**NOC2, Nucleolar complex protein 2, Saccharomyces cerevisiae**

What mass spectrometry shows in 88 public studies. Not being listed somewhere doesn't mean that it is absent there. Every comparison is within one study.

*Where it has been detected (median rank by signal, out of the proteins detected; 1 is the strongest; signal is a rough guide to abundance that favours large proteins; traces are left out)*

  cultured cells | rank 860 of 3100 (76 studies, middle half 700 to 1100)
  meiotic cells | rank 1400 of 2600 (1 study)

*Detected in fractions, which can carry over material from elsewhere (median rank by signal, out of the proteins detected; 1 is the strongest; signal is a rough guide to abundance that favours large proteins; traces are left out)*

  cultured cells, crude membranes | rank 50 of 3500 (1 study)
  cultured cells, carbonate-washed membranes | rank 96 of 2900 (1 study)
  cultured cells, chromatin | rank 130 of 4300 (2 studies, 67 to 190)
  cultured cells, nucleus | rank 160 of 3400 (1 study)
  cultured cells, pellet fraction (high molecular weight complexes) | rank 110 of 830 (1 study)
  cultured cells, 78,000 g pellet | rank 300 of 2800 (1 study)
  cultured cells, ribosomes | rank 300 of 1900 (1 study)
  cultured cells, ER membranes, Rtn1 immunoisolation | rank 360 of 2300 (1 study)
  cultured cells, 24,000 g pellet | rank 440 of 3400 (1 study)
  cultured cells, insoluble fraction | rank 420 of 3000 (2 studies, 370 to 460)
  cultured cells, ER membranes, Elo3 immunoisolation | rank 360 of 2100 (1 study)
  cultured cells, 12,000 g pellet | rank 630 of 3600 (1 study)
  cultured cells, mitochondria | rank 580 of 2900 (2 studies, 330 to 820)
  cultured cells, 6,000 g pellet | rank 830 of 4000 (1 study)
  cultured cells, soluble fraction | rank 770 of 2700 (1 study)
  cultured cells, 1,000 g pellet | rank 990 of 3900 (1 study)

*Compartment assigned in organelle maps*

  nucleus | yeast cells

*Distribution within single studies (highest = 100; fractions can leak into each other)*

  fractions of cultured cells: ER membranes, Rtn1 immunoisolation 100, crude membranes 35, carbonate-washed membranes 25, whole 17
  fractions of cultured cells: 78,000 g pellet 100, 24,000 g pellet 73, 12,000 g pellet 53, 6,000 g pellet 50, down to cytosol 24

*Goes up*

  Saccharomyces cerevisiae cells | 2 h recovery vs YPE growth, wild type | 1.8× (n=3)
  high-speed sedimentation fractions of cross-linked lysate of Saccharomyces cerevisiae cells expressing Myc-tagged Tpk3 | heat stress (39 C) vs unstressed, supernatant fraction | 1.6× (n=3)

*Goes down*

  wild-type Saccharomyces cerevisiae cells grown in SCD medium | tunicamycin (4 h) vs untreated | 1.7× (n=4)
  wild-type Saccharomyces cerevisiae cells grown in SCD medium | rpn4 deletion vs wild type, both untreated | 1.6× (n=4)
  chromatin fraction of alpha-factor G1-arrested Saccharomyces cerevisiae cells | Zeocin vs untreated, in wild-type cells | 1.8× (n=3)
  Saccharomyces cerevisiae cells | 37 °C for 60 min vs 25 °C, Hsf1-depleted Msn2/4-deleted cells | 1.5× (n=3)
  Saccharomyces cerevisiae anchor-away strain cells | 42 °C for 30 min vs 25 °C, Hsf1-depleted Msn2/4-deleted cells | 1.6× (n=3)
  clarified lysate of Saccharomyces cerevisiae BY4742 cells from log-phase culture | desiccated and rehydrated soluble fraction vs total lysate | 1.6× (n=3)
  whole-cell homogenate of Saccharomyces cerevisiae (strain SSY122) cells grown in SCD medium | 8 mM DTT (2 h) vs untreated | 1.5× (n=3)
  mitochondria isolated from Saccharomyces cerevisiae YPH499 cells | 37 °C vs 23 °C in wild type | 1.6× (n=4)

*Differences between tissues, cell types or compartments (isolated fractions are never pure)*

  high-speed sedimentation fractions of cross-linked lysate of Saccharomyces cerevisiae cells expressing Myc-tagged Tpk3 | pellet vs supernatant fraction, unstressed | 23× higher (n=3)

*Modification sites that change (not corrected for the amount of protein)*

  S149 phosphorylation (P39744): Saccharomyces cerevisiae BY4741 cells | starvation vs exponential growth | 3.6× lower (n=2)
  S166 phosphorylation (P39744): Saccharomyces cerevisiae cells grown in synthetic dextrose complete medium | rapamycin for 1 h vs untreated, in npr1 deletion cells | 2× lower (n=3)
  S166 phosphorylation (P39744): Saccharomyces cerevisiae cells grown in SD medium | 8 days of starvation vs exponential growth, both untreated | 1.8× higher (n=3)
  S166 phosphorylation (P39744): Saccharomyces cerevisiae cells grown in SD medium | heat shock vs exponential growth, both untreated | 2.3× higher (n=3)
  S166 phosphorylation (P39744): Saccharomyces cerevisiae wild-type cells grown in synthetic dextrose complete medium | nitrogen starvation vs exponential growth, wild type | 1.9× lower (n=6)
  S677 phosphorylation (P39744): Saccharomyces cerevisiae cells grown in synthetic dextrose complete medium | rapamycin for 1 h vs untreated, in npr1 deletion cells | 1.6× higher (n=3)
  S677 phosphorylation (P39744): Saccharomyces cerevisiae wild-type cells grown in synthetic dextrose complete medium | nitrogen starvation vs exponential growth, wild type | 2.9× higher (n=6)
  S70 phosphorylation (P39744): Saccharomyces cerevisiae cells grown in synthetic dextrose complete medium | rapamycin for 1 h vs untreated, in npr1 deletion cells | 2.7× higher (n=3)
  S70 phosphorylation (P39744): Saccharomyces cerevisiae wild-type cells grown in synthetic dextrose complete medium | nitrogen starvation vs exponential growth, wild type | 1.9× higher (n=6)
  S70 phosphorylation (P39744): Saccharomyces cerevisiae BY4741 cells | starvation vs exponential growth | 4.6× higher (n=2)
  S708 phosphorylation (P39744): Saccharomyces cerevisiae BY4741 cells | starvation vs exponential growth | 2.9× lower (n=2)